Sus scrofa BCL9L (BCL9 like) [A0A8D0QVS9]

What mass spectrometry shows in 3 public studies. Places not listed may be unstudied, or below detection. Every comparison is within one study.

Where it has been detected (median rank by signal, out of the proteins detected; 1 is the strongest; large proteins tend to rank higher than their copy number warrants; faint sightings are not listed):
- anterior pituitary cells — no. 2700 of 6400 (1 study)
- pancreatic ductal organoids — no. 5200 of 8300 (1 study)

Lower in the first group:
- 240 days vs 60 days of age, in backfat of Ningxiang barrow pigs: 1.4-fold (n=3)